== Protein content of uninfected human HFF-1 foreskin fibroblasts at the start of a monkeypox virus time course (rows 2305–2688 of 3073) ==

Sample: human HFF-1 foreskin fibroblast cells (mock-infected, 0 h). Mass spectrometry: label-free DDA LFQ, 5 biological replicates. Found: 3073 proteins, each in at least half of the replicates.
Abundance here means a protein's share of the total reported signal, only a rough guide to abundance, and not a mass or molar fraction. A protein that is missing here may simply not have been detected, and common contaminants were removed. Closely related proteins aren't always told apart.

gene	accession	description	abundance (ppm)	seen_in
BCKDHA	P12694	2-oxoisovalerate dehydrogenase subunit alpha, mitochondrial	30	5/5
REPS1	Q96D71	RalBP1-associated Eps domain-containing protein 1	30	4/5
CNOT9	Q92600	CCR4-NOT transcription complex subunit 9	30	4/5
POLR2A	P24928	DNA-directed RNA polymerase II subunit RPB1	30	5/5
TMEM33	P57088	Transmembrane protein 33	30	5/5
NCK1	P16333	SH2/SH3 adapter protein NCK1	30	4/5
BUD31	P41223	Protein BUD31 homolog	30	5/5
RPA3	P35244	Replication protein A 14 kDa subunit	30	5/5
PI4K2A	Q9BTU6	Phosphatidylinositol 4-kinase type 2-alpha	30	5/5
DLAT	P10515	Dihydrolipoyllysine-residue acetyltransferase component of pyruvate dehydrogenase complex, mitochondrial	30	5/5
WDR82	Q6UXN9	WD repeat-containing protein 82	30	5/5
CCDC22	O60826	Coiled-coil domain-containing protein 22	30	5/5
UBE2O	Q9C0C9	(E3-independent) E2 ubiquitin-conjugating enzyme	30	5/5
PIGK	Q92643	GPI-anchor transamidase	30	5/5
LEMD3	Q9Y2U8	Inner nuclear membrane protein Man1	30	3/5
ARHGEF10	O15013	Rho guanine nucleotide exchange factor 10	30	4/5
ATG7	O95352	Ubiquitin-like modifier-activating enzyme ATG7	29	5/5
BCL2L2	Q92843	Bcl-2-like protein 2	29	4/5
PHF5A	Q7RTV0	PHD finger-like domain-containing protein 5A	29	4/5
CLASP1	Q7Z460	CLIP-associating protein 1	29	5/5
DHX29	Q7Z478	ATP-dependent RNA helicase DHX29	29	5/5
GAPVD1	Q14C86	GTPase-activating protein and VPS9 domain-containing protein 1	29	5/5
PRKG1	Q13976	cGMP-dependent protein kinase 1	29	5/5
MCU	Q8NE86	Calcium uniporter protein, mitochondrial	29	5/5
RABEP2	Q9H5N1	Rab GTPase-binding effector protein 2	29	4/5
PPIL1	Q9Y3C6	Peptidyl-prolyl cis-trans isomerase-like 1	29	5/5
DOCK1	Q14185	Dedicator of cytokinesis protein 1	29	5/5
PSMG1	O95456	Proteasome assembly chaperone 1	29	5/5
TGOLN2	O43493	Trans-Golgi network integral membrane protein 2	29	5/5
PYCR2	Q96C36	Pyrroline-5-carboxylate reductase 2	29	5/5
TTYH3	Q9C0H2	Protein tweety homolog 3	29	3/5
PRAF2	O60831	PRA1 family protein 2	29	5/5
SH2D4A	Q9H788	SH2 domain-containing protein 4A	29	4/5
LUM	P51884	Lumican	29	5/5
TIMM50	Q3ZCQ8	Mitochondrial import inner membrane translocase subunit TIM50	29	5/5
GOLM2	Q6P4E1	Protein GOLM2	29	3/5
RFC4	P35249	Replication factor C subunit 4	29	5/5
ITGA1	P56199	Integrin alpha-1	29	5/5
SYNC	Q9H7C4	Syncoilin	29	5/5
DCTN6	O00399	Dynactin subunit 6	29	5/5
NDUFA7	O95182	NADH dehydrogenase [ubiquinone] 1 alpha subcomplex subunit 7	29	5/5
COL17A1	Q9UMD9	Collagen alpha-1(XVII) chain	29	5/5
AGFG1	P52594	Arf-GAP domain and FG repeat-containing protein 1	29	5/5
SEPTIN10	Q9P0V9	Septin-10	29	5/5
RBM15	Q96T37	RNA-binding protein 15	29	5/5
TYMS	P04818	Thymidylate synthase	29	4/5
CIAO2B	Q9Y3D0	Cytosolic iron-sulfur assembly component 2B	29	5/5
LSM1	O15116	U6 snRNA-associated Sm-like protein LSm1	29	5/5
RAVER1	Q8IY67	Ribonucleoprotein PTB-binding 1	29	5/5
WASF2	Q9Y6W5	Actin-binding protein WASF2	28	5/5
MSH6	P52701	DNA mismatch repair protein Msh6	28	4/5
NAXE	Q8NCW5	NAD(P)H-hydrate epimerase	28	5/5
PAWR	Q96IZ0	PRKC apoptosis WT1 regulator protein	28	5/5
MRPS7	Q9Y2R9	Small ribosomal subunit protein uS7m	28	3/5
IGF2BP3	O00425	Insulin-like growth factor 2 mRNA-binding protein 3	28	5/5
GNE	Q9Y223	Bifunctional UDP-N-acetylglucosamine 2-epimerase/N-acetylmannosamine kinase	28	5/5
RCC2	Q9P258	Protein RCC2	28	5/5
HINT2	Q9BX68	Adenosine 5'-monophosphoramidase HINT2	28	3/5
EIF2B2	P49770	Translation initiation factor eIF2B subunit beta	28	5/5
IDI1	Q13907	Isopentenyl-diphosphate Delta-isomerase 1	28	5/5
COMMD3	Q9UBI1	COMM domain-containing protein 3	28	5/5
ERGIC2	Q96RQ1	Endoplasmic reticulum-Golgi intermediate compartment protein 2	28	5/5
FBLN1	P23142	Fibulin-1	28	5/5
NLN	Q9BYT8	Neurolysin, mitochondrial	28	5/5
DDX27	Q96GQ7	Probable ATP-dependent RNA helicase DDX27	28	3/5
LNPEP	Q9UIQ6	Leucyl-cystinyl aminopeptidase	28	5/5
THOC3	Q96J01	THO complex subunit 3	28	5/5
STUB1	Q9UNE7	E3 ubiquitin-protein ligase CHIP	28	5/5
SLC38A10	Q9HBR0	Solute carrier family 38 member 10	28	5/5
CNPY4	Q8N129	Protein canopy homolog 4	28	5/5
INPPL1	O15357	Phosphatidylinositol 3,4,5-trisphosphate 5-phosphatase 2	28	5/5
THOC2	Q8NI27	THO complex subunit 2	28	5/5
DDR2	Q16832	Discoidin domain-containing receptor 2	28	5/5
MAVS	Q7Z434	Mitochondrial antiviral-signaling protein	28	5/5
VPS13C	Q709C8	Intermembrane lipid transfer protein VPS13C	28	3/5
LPCAT2	Q7L5N7	Lysophosphatidylcholine acyltransferase 2	28	3/5
NT5DC2	Q9H857	5'-nucleotidase domain-containing protein 2	28	4/5
KRAS	P01116	GTPase KRas	28	5/5
PLRG1	O43660	Pleiotropic regulator 1	28	4/5
MTOR	P42345	Serine/threonine-protein kinase mTOR	28	5/5
RRS1	Q15050	Ribosome biogenesis regulatory protein homolog	28	5/5
COASY	Q13057	Bifunctional coenzyme A synthase	28	4/5
PATL1	Q86TB9	Protein PAT1 homolog 1	28	5/5
SRA1	Q9HD15	Steroid receptor RNA activator 1	28	5/5
MARK3	P27448	MAP/microtubule affinity-regulating kinase 3	27	4/5
PBDC1	Q9BVG4	Protein PBDC1	27	5/5
RP2	O75695	Protein XRP2	27	5/5
CERT1	Q9Y5P4	Ceramide transfer protein	27	5/5
NUMB	P49757	Protein numb homolog	27	5/5
KGD4	P82909	Alpha-ketoglutarate dehydrogenase component 4	27	5/5
PC	P11498	Pyruvate carboxylase, mitochondrial	27	4/5
SHC1	P29353	SHC-transforming protein 1	27	3/5
DTD1	Q8TEA8	D-aminoacyl-tRNA deacylase 1	27	4/5
UPF2	Q9HAU5	Regulator of nonsense transcripts 2	27	4/5
CRELD2	Q6UXH1	Protein disulfide isomerase CRELD2	27	4/5
CACNA2D1	P54289	Voltage-dependent calcium channel subunit alpha-2/delta-1	27	4/5
IKBKG	Q9Y6K9	NF-kappa-B essential modulator	27	5/5
GSK3B	P49841	Glycogen synthase kinase-3 beta	27	5/5
IRF2BP2	Q7Z5L9	Interferon regulatory factor 2-binding protein 2	27	5/5
ABLIM3	O94929	Actin-binding LIM protein 3	27	3/5
NMD3	Q96D46	60S ribosomal export protein NMD3	27	5/5
RPRD1A	Q96P16	Regulation of nuclear pre-mRNA domain-containing protein 1A	27	5/5
ITGA11	Q9UKX5	Integrin alpha-11	27	3/5
THOC7	Q6I9Y2	THO complex subunit 7	27	3/5
ARHGEF17	Q96PE2	Rho guanine nucleotide exchange factor 17	27	5/5
FNTA	P49354	Protein farnesyltransferase/geranylgeranyltransferase type-1 subunit alpha	27	5/5
PLEKHO2	Q8TD55	Pleckstrin homology domain-containing family O member 2	27	4/5
HABP4	Q5JVS0	Intracellular hyaluronan-binding protein 4	27	5/5
RPA2	P15927	Replication protein A 32 kDa subunit	27	5/5
CLPX	O76031	ATP-dependent clpX-like chaperone, mitochondrial	27	5/5
UCHL5	Q9Y5K5	Ubiquitin carboxyl-terminal hydrolase isozyme L5	27	5/5
MRPL28	Q13084	Large ribosomal subunit protein bL28m	27	5/5
MECP2	P51608	Methyl-CpG-binding protein 2	27	5/5
MRPL23	Q16540	Large ribosomal subunit protein uL23m	27	5/5
SETX	Q7Z333	Probable helicase senataxin	26	4/5
TOMM22	Q9NS69	Mitochondrial import receptor subunit TOM22 homolog	26	5/5
MRPL4	Q9BYD3	Large ribosomal subunit protein uL4m	26	5/5
FECH	P22830	Ferrochelatase, mitochondrial	26	4/5
TBRG4	Q969Z0	FAST kinase domain-containing protein 4	26	5/5
TNFRSF11B	O00300	Tumor necrosis factor receptor superfamily member 11B	26	5/5
SART3	Q15020	Spliceosome associated factor 3, U4/U6 recycling protein	26	5/5
ELOA	Q14241	Elongin-A	26	4/5
GOSR2	O14653	Golgi SNAP receptor complex member 2	26	5/5
BICD2	Q8TD16	Protein bicaudal D homolog 2	26	5/5
B3GLCT	Q6Y288	Beta-1,3-glucosyltransferase	26	3/5
DCPS	Q96C86	m7GpppX diphosphatase	26	5/5
VPS45	Q9NRW7	Vacuolar protein sorting-associated protein 45	26	5/5
SLC4A7	Q9Y6M7	Sodium bicarbonate cotransporter 3	26	5/5
ACY1	Q03154	Aminoacylase-1	26	5/5
AARSD1	Q9BTE6	Alanyl-tRNA editing protein Aarsd1	26	5/5
PLAT	P00750	Tissue-type plasminogen activator	26	3/5
BSDC1	Q9NW68	BSD domain-containing protein 1	26	4/5
HDAC7	Q8WUI4	Histone deacetylase 7	26	5/5
EXOC6B	Q9Y2D4	Exocyst complex component 6B	26	5/5
BIN3	Q9NQY0	Bridging integrator 3	26	5/5
DKK3	Q9UBP4	Dickkopf-related protein 3	26	5/5
FTO	Q9C0B1	Alpha-ketoglutarate-dependent dioxygenase FTO	26	5/5
HECTD3	Q5T447	E3 ubiquitin-protein ligase HECTD3	26	3/5
TTPAL	Q9BTX7	Alpha-tocopherol transfer protein-like	26	4/5
PMVK	Q15126	Phosphomevalonate kinase	26	5/5
SLMAP	Q14BN4	Sarcolemmal membrane-associated protein	26	5/5
IGBP1	P78318	Immunoglobulin-binding protein 1	26	4/5
SVIL	O95425	Supervillin	26	5/5
CDK13	Q14004	Cyclin-dependent kinase 13	26	3/5
MICALL1	Q8N3F8	MICAL-like protein 1	26	5/5
ARHGEF7	Q14155	Rho guanine nucleotide exchange factor 7	26	5/5
EMC2	Q15006	ER membrane protein complex subunit 2	26	3/5
SMARCD2	Q92925	SWI/SNF-related matrix-associated actin-dependent regulator of chromatin subfamily D member 2	26	3/5
NEDD4	P46934	E3 ubiquitin-protein ligase NEDD4	26	5/5
NCDN	Q9UBB6	Neurochondrin	25	4/5
AAMP	Q13685	Angio-associated migratory cell protein	25	3/5
MIA2	Q96PC5	Melanoma inhibitory activity protein 2	25	5/5
DKK1	O94907	Dickkopf-related protein 1	25	5/5
H1-10	Q92522	Histone H1.10	25	5/5
APOL2	Q9BQE5	Apolipoprotein L2	25	5/5
CASP3	P42574	Caspase-3	25	5/5
AGK	Q53H12	Acylglycerol kinase, mitochondrial	25	5/5
NDUFS4	O43181	NADH dehydrogenase [ubiquinone] iron-sulfur protein 4, mitochondrial	25	5/5
STIM1	Q13586	Stromal interaction molecule 1	25	5/5
RABEP1	Q15276	Rab GTPase-binding effector protein 1	25	5/5
LYAR	Q9NX58	Cell growth-regulating nucleolar protein	25	4/5
CASP1	P29466	Caspase-1	25	4/5
LIMD1	Q9UGP4	LIM domain-containing protein 1	25	5/5
SERPINB9	P50453	Serpin B9	25	5/5
RGS10	O43665	Regulator of G-protein signaling 10	25	5/5
OXA1L	Q15070	Mitochondrial inner membrane protein OXA1L	25	5/5
ZFP36L2	P47974	mRNA decay activator protein ZFP36L2	25	5/5
EHBP1	Q8NDI1	EH domain-binding protein 1	25	5/5
KYAT3	Q6YP21	Kynurenine--oxoglutarate transaminase 3	25	5/5
ARHGAP35	Q9NRY4	Rho GTPase-activating protein 35	25	5/5
SCCPDH	Q8NBX0	Saccharopine dehydrogenase-like oxidoreductase	25	5/5
SLC25A12	O75746	Electrogenic aspartate/glutamate antiporter SLC25A12, mitochondrial	25	3/5
ACAD9	Q9H845	Complex I assembly factor ACAD9, mitochondrial	25	4/5
VPS13D	Q5THJ4	Intermembrane lipid transfer protein VPS13D	25	3/5
KCMF1	Q9P0J7	E3 ubiquitin-protein ligase KCMF1	25	4/5
PTCD3	Q96EY7	Small ribosomal subunit protein mS39	25	5/5
TBC1D2	Q9BYX2	TBC1 domain family member 2A	24	5/5
KPNA2	P52292	Importin subunit alpha-1	24	4/5
MRPS18A	Q9NVS2	Large ribosomal subunit protein mL66	24	5/5
DIS3	Q9Y2L1	Exosome complex exonuclease RRP44	24	5/5
CDK6	Q00534	Cyclin-dependent kinase 6	24	5/5
ARHGAP18	Q8N392	Rho GTPase-activating protein 18	24	4/5
ATP5IF1	Q9UII2	ATPase inhibitor, mitochondrial	24	5/5
XPOT	O43592	Exportin-T	24	5/5
COA3	Q9Y2R0	Cytochrome c oxidase assembly factor 3 homolog, mitochondrial	24	4/5
RABGAP1	Q9Y3P9	Rab GTPase-activating protein 1	24	5/5
PTGES2	Q9H7Z7	Prostaglandin E synthase 2	24	5/5
NAV1	Q8NEY1	Neuron navigator 1	24	4/5
NIP7	Q9Y221	60S ribosome subunit biogenesis protein NIP7 homolog	24	5/5
TMX4	Q9H1E5	Thioredoxin-related transmembrane protein 4	24	5/5
TP53RK	Q96S44	EKC/KEOPS complex subunit TP53RK	24	4/5
FRMD8	Q9BZ67	FERM domain-containing protein 8	24	4/5
RRP9	O43818	U3 small nucleolar RNA-interacting protein 2	24	3/5
RIPK1	Q13546	Receptor-interacting serine/threonine-protein kinase 1	24	5/5
RIPOR1	Q6ZS17	Rho family-interacting cell polarization regulator 1	24	3/5
IL6ST	P40189	Interleukin-6 receptor subunit beta	24	5/5
ARIH1	Q9Y4X5	E3 ubiquitin-protein ligase ARIH1	24	5/5
IQGAP3	Q86VI3	Ras GTPase-activating-like protein IQGAP3	24	5/5
SLC1A4	P43007	Neutral amino acid transporter A	24	4/5
MRPL15	Q9P015	Large ribosomal subunit protein uL15m	24	5/5
NAGLU	P54802	Alpha-N-acetylglucosaminidase	24	5/5
RBBP9	O75884	Serine hydrolase RBBP9	24	5/5
POGLUT1	Q8NBL1	Protein O-glucosyltransferase 1	24	5/5
TRNT1	Q96Q11	CCA tRNA nucleotidyltransferase 1, mitochondrial	24	5/5
FN3KRP	Q9HA64	Ketosamine-3-kinase	24	5/5
MRPS2	Q9Y399	Small ribosomal subunit protein uS2m	24	5/5
ARL2BP	Q9Y2Y0	ADP-ribosylation factor-like protein 2-binding protein	24	4/5
C11orf54	Q9H0W9	Ester hydrolase C11orf54	24	4/5
ZNF207	O43670	BUB3-interacting and GLEBS motif-containing protein ZNF207	24	3/5
EIF2B4	Q9UI10	Translation initiation factor eIF2B subunit delta	24	5/5
RIN1	Q13671	Ras and Rab interactor 1	24	5/5
PLAUR	Q03405	Urokinase plasminogen activator surface receptor	24	5/5
NUP43	Q8NFH3	Nucleoporin Nup43	24	5/5
MAP3K20	Q9NYL2	Mitogen-activated protein kinase kinase kinase 20	24	4/5
FOXK1	P85037	Forkhead box protein K1	24	3/5
HIBCH	Q6NVY1	3-hydroxyisobutyryl-CoA hydrolase, mitochondrial	24	5/5
NTMT1	Q9BV86	N-terminal Xaa-Pro-Lys N-methyltransferase 1	23	4/5
BRCC3	P46736	Lys-63-specific deubiquitinase BRCC36	23	5/5
ACOX1	Q15067	Peroxisomal acyl-coenzyme A oxidase 1	23	5/5
CIAPIN1	Q6FI81	Anamorsin	23	4/5
VPS37A	Q8NEZ2	Vacuolar protein sorting-associated protein 37A	23	5/5
TUBGCP2	Q9BSJ2	Gamma-tubulin complex component 2	23	5/5
COMMD4	Q9H0A8	COMM domain-containing protein 4	23	4/5
SELENBP1	Q13228	Methanethiol oxidase	23	5/5
DAP	P51397	Death-associated protein 1	23	5/5
DHX30	Q7L2E3	ATP-dependent RNA helicase DHX30	23	5/5
CYP51A1	Q16850	Lanosterol 14-alpha demethylase	23	5/5
TEX10	Q9NXF1	Testis-expressed protein 10	23	5/5
COG7	P83436	Conserved oligomeric Golgi complex subunit 7	23	5/5
CCDC9	Q9Y3X0	Coiled-coil domain-containing protein 9	23	5/5
MT-CO3	P00414	Cytochrome c oxidase subunit 3	23	5/5
COMMD10	Q9Y6G5	COMM domain-containing protein 10	23	4/5
PRRC2B	Q5JSZ5	Protein PRRC2B	23	5/5
KIF23	Q02241	Kinesin-like protein KIF23	23	5/5
SLC17A5	Q9NRA2	Sialin	23	5/5
HOMER3	Q9NSC5	Homer protein homolog 3	23	5/5
SACS	Q9NZJ4	Sacsin	23	4/5
AP3M1	Q9Y2T2	AP-3 complex subunit mu-1	23	5/5
PAIP1	Q9H074	Polyadenylate-binding protein-interacting protein 1	23	4/5
MOSPD2	Q8NHP6	Motile sperm domain-containing protein 2	23	3/5
DDX39A	O00148	ATP-dependent RNA helicase DDX39A	23	5/5
CYP20A1	Q6UW02	Cytochrome P450 20A1	23	4/5
GADD45GIP1	Q8TAE8	Large ribosomal subunit protein mL64	23	3/5
NDUFA12	Q9UI09	NADH dehydrogenase [ubiquinone] 1 alpha subcomplex subunit 12	23	5/5
ALG1	Q9BT22	Chitobiosyldiphosphodolichol beta-mannosyltransferase	23	3/5
NID2	Q14112	Nidogen-2	23	4/5
MTX1	Q13505	Metaxin-1	23	3/5
TNFRSF12A	Q9NP84	Tumor necrosis factor receptor superfamily member 12A	22	5/5
LIN7C	Q9NUP9	Protein lin-7 homolog C	22	5/5
STBD1	O95210	Starch-binding domain-containing protein 1	22	4/5
ITPR3	Q14573	Inositol 1,4,5-trisphosphate-gated calcium channel ITPR3	22	4/5
CLCC1	Q96S66	Chloride channel CLIC-like protein 1	22	3/5
MRPL11	Q9Y3B7	Large ribosomal subunit protein uL11m	22	5/5
KLC2	Q9H0B6	Kinesin light chain 2	22	4/5
CERCAM	Q5T4B2	Inactive glycosyltransferase 25 family member 3	22	5/5
SCIN	Q9Y6U3	Scinderin	22	5/5
DDX24	Q9GZR7	ATP-dependent RNA helicase DDX24	22	4/5
EIF4E2	O60573	Eukaryotic translation initiation factor 4E type 2	22	3/5
USP39	Q53GS9	Ubiquitin carboxyl-terminal hydrolase 39	22	5/5
APLP2	Q06481	Amyloid beta precursor like protein 2	22	5/5
TACO1	Q9BSH4	Translational activator of cytochrome c oxidase 1	22	3/5
PELP1	Q8IZL8	Proline-, glutamic acid- and leucine-rich protein 1	22	5/5
COPS8	Q99627	COP9 signalosome complex subunit 8	22	4/5
PIGS	Q96S52	GPI-anchor transamidase component PIGS	22	5/5
IPO11	Q9UI26	Importin-11	22	5/5
EML2	O95834	Echinoderm microtubule-associated protein-like 2	22	4/5
SLC16A1	P53985	Monocarboxylate transporter 1	22	3/5
TOR1B	O14657	Torsin-1B	22	5/5
TRIP13	Q15645	Pachytene checkpoint protein 2 homolog	22	5/5
VAV2	P52735	Guanine nucleotide exchange factor VAV2	22	5/5
UBE3C	Q15386	Ubiquitin-protein ligase E3C	22	4/5
ZC3H7A	Q8IWR0	Zinc finger CCCH domain-containing protein 7A	22	5/5
BAZ1B	Q9UIG0	Tyrosine-protein kinase BAZ1B	22	4/5
AIDA	Q96BJ3	Axin interactor, dorsalization-associated protein	22	5/5
HSBP1	O75506	Heat shock factor-binding protein 1	22	4/5
EDC3	Q96F86	Enhancer of mRNA-decapping protein 3	22	5/5
TBL1XR1	Q9BZK7	F-box-like/WD repeat-containing protein TBL1XR1	22	5/5
STX18	Q9P2W9	Syntaxin-18	22	5/5
TXNDC9	O14530	Thioredoxin domain-containing protein 9	22	5/5
ZFPL1	O95159	Zinc finger protein-like 1	21	5/5
RNF13	O43567	E3 ubiquitin-protein ligase RNF13	21	5/5
MON2	Q7Z3U7	Protein MON2 homolog	21	4/5
FOSL1	P15407	Fos-related antigen 1	21	3/5
ADISSP	Q9GZN8	Adipose-secreted signaling protein	21	5/5
TTC39C	Q8N584	Tetratricopeptide repeat protein 39C	21	3/5
PRKAB1	Q9Y478	5'-AMP-activated protein kinase subunit beta-1	21	4/5
NFIC	P08651	Nuclear factor 1 C-type	21	4/5
PPP6C	O00743	Serine/threonine-protein phosphatase 6 catalytic subunit	21	5/5
SERINC1	Q9NRX5	Serine incorporator 1	21	4/5
LUC7L	Q9NQ29	Putative RNA-binding protein Luc7-like 1	21	4/5
COMMD2	Q86X83	COMM domain-containing protein 2	21	5/5
UBR1	Q8IWV7	E3 ubiquitin-protein ligase UBR1	21	5/5
NDUFAF2	Q8N183	NADH dehydrogenase [ubiquinone] 1 alpha subcomplex assembly factor 2	21	4/5
MINPP1	Q9UNW1	Multiple inositol polyphosphate phosphatase 1	21	5/5
NECAP2	Q9NVZ3	Adaptin ear-binding coat-associated protein 2	21	4/5
TMEM205	Q6UW68	Transmembrane protein 205	21	3/5
PGM2L1	Q6PCE3	Glucose 1,6-bisphosphate synthase	21	5/5
EPS15L1	Q9UBC2	Epidermal growth factor receptor substrate 15-like 1	21	3/5
ZNF638	Q14966	Zinc finger protein 638	21	5/5
OS9	Q13438	Protein OS-9	21	3/5
DNASE2	O00115	Deoxyribonuclease-2-alpha	21	4/5
BPGM	P07738	Bisphosphoglycerate mutase	21	5/5
RNF213	Q63HN8	E3 ubiquitin-protein ligase RNF213	21	4/5
NBAS	A2RRP1	NBAS subunit of NRZ tethering complex	21	5/5
NAB2	Q15742	NGFI-A-binding protein 2	21	4/5
GOSR1	O95249	Golgi SNAP receptor complex member 1	21	4/5
HTRA1	Q92743	Serine protease HTRA1	21	5/5
XPO5	Q9HAV4	Exportin-5	21	3/5
JAGN1	Q8N5M9	Protein jagunal homolog 1	21	4/5
PPP4R1	Q8TF05	Serine/threonine-protein phosphatase 4 regulatory subunit 1	21	3/5
ENY2	Q9NPA8	Transcription and mRNA export factor ENY2	21	4/5
NEU1	Q99519	Sialidase-1	21	5/5
YTHDC1	Q96MU7	YTH domain-containing protein 1	21	5/5
AGL	P35573	Glycogen debranching enzyme	21	4/5
EOGT	Q5NDL2	EGF domain-specific O-linked N-acetylglucosamine transferase	21	5/5
ARFIP2	P53365	Arfaptin-2	21	5/5
NDUFAF4	Q9P032	NADH dehydrogenase [ubiquinone] 1 alpha subcomplex assembly factor 4	21	4/5
TSFM	P43897	Elongation factor Ts, mitochondrial	21	4/5
EXOC2	Q96KP1	Exocyst complex component 2	21	5/5
CLUH	O75153	Clustered mitochondria protein homolog	21	5/5
MRPL47	Q9HD33	Large ribosomal subunit protein uL29m	20	5/5
SIN3A	Q96ST3	Paired amphipathic helix protein Sin3a	20	4/5
CPQ	Q9Y646	Carboxypeptidase Q	20	5/5
GNB4	Q9HAV0	Guanine nucleotide-binding protein subunit beta-4	20	4/5
PEX14	O75381	Peroxisomal membrane protein PEX14	20	5/5
BST1	Q10588	ADP-ribosyl cyclase/cyclic ADP-ribose hydrolase 2	20	4/5
RPRD1B	Q9NQG5	Regulation of nuclear pre-mRNA domain-containing protein 1B	20	5/5
STAT5B	P51692	Signal transducer and activator of transcription 5B	20	4/5
VPS41	P49754	Vacuolar protein sorting-associated protein 41 homolog	20	5/5
CDH11	P55287	Cadherin-11	20	4/5
DAG1	Q14118	Dystroglycan 1	20	4/5
UBXN4	Q92575	UBX domain-containing protein 4	20	5/5
DDX50	Q9BQ39	ATP-dependent RNA helicase DDX50	20	4/5
PTK2	Q05397	Focal adhesion kinase 1	20	3/5
SCUBE3	Q8IX30	Signal peptide, CUB and EGF-like domain-containing protein 3	20	5/5
GLT8D2	Q9H1C3	Glycosyltransferase 8 domain-containing protein 2	20	5/5
SCAMP1	O15126	Secretory carrier-associated membrane protein 1	20	5/5
GATD1	Q8NB37	Glutamine amidotransferase-like class 1 domain-containing protein 1	20	5/5
SOWAHC	Q53LP3	Ankyrin repeat domain-containing protein SOWAHC	20	4/5
SNX8	Q9Y5X2	Sorting nexin-8	20	4/5
CTBP2	P56545	C-terminal-binding protein 2	20	5/5
PRPF31	Q8WWY3	U4/U6 small nuclear ribonucleoprotein Prp31	20	5/5
PRPSAP1	Q14558	Phosphoribosyl pyrophosphate synthase-associated protein 1	20	5/5
PGAM5	Q96HS1	Serine/threonine-protein phosphatase PGAM5, mitochondrial	20	4/5
SCAF8	Q9UPN6	SR-related and CTD-associated factor 8	20	5/5
PLIN2	Q99541	Perilipin-2	20	5/5
MRPS34	P82930	Small ribosomal subunit protein mS34	20	5/5
RAB5A	P20339	Ras-related protein Rab-5A	20	4/5
TBC1D17	Q9HA65	TBC1 domain family member 17	19	5/5
PBK	Q96KB5	Lymphokine-activated killer T-cell-originated protein kinase	19	5/5
NPM3	O75607	Nucleoplasmin-3	19	3/5
AGO2	Q9UKV8	Protein argonaute-2	19	5/5
CDS2	O95674	Phosphatidate cytidylyltransferase 2	19	5/5
ASL	P04424	Argininosuccinate lyase	19	4/5
SIGMAR1	Q99720	Sigma non-opioid intracellular receptor 1	19	5/5
LSM6	P62312	U6 snRNA-associated Sm-like protein LSm6	19	3/5
NUPR1	O60356	Nuclear protein 1	19	5/5
HSPA14	Q0VDF9	Heat shock 70 kDa protein 14	19	3/5
RBM6	P78332	RNA-binding protein 6	19	5/5
ITGA4	P13612	Integrin alpha-4	19	5/5
CDC42EP1	Q00587	Cdc42 effector protein 1	19	5/5
UTP15	Q8TED0	U3 small nucleolar RNA-associated protein 15 homolog	19	5/5
MRPL19	P49406	Large ribosomal subunit protein bL19m	19	5/5
DPP9	Q86TI2	Dipeptidyl peptidase 9	19	5/5
UTP18	Q9Y5J1	U3 small nucleolar RNA-associated protein 18 homolog	19	5/5
UBXN6	Q9BZV1	UBX domain-containing protein 6	19	4/5
TMEM30A	Q9NV96	Cell cycle control protein 50A	19	3/5
ACP2	P11117	Lysosomal acid phosphatase	19	5/5
MTMR6	Q9Y217	Phosphatidylinositol-3,5-bisphosphate 3-phosphatase MTMR6	19	3/5
CD46	P15529	Membrane cofactor protein	19	4/5
ZNF598	Q86UK7	E3 ubiquitin-protein ligase ZNF598	19	4/5
NDUFS8	O00217	NADH dehydrogenase [ubiquinone] iron-sulfur protein 8, mitochondrial	19	5/5
AP4E1	Q9UPM8	AP-4 complex subunit epsilon-1	19	4/5
RETSAT	Q6NUM9	All-trans-retinol 13,14-reductase	19	4/5
SDF2L1	Q9HCN8	Stromal cell-derived factor 2-like protein 1	19	4/5
TAOK1	Q7L7X3	Serine/threonine-protein kinase TAO1	18	5/5
MANBAL	Q9NQG1	Protein MANBAL	18	5/5
ZRANB2	O95218	Zinc finger Ran-binding domain-containing protein 2	18	5/5
ADAM9	Q13443	Disintegrin and metalloproteinase domain-containing protein 9	18	3/5
LHPP	Q9H008	Phospholysine phosphohistidine inorganic pyrophosphate phosphatase	18	5/5
CASP4	P49662	Caspase-4	18	5/5
IK	Q13123	Protein Red	18	5/5
RBM28	Q9NW13	RNA-binding protein 28	18	5/5
CRIP2	P52943	Cysteine-rich protein 2	18	5/5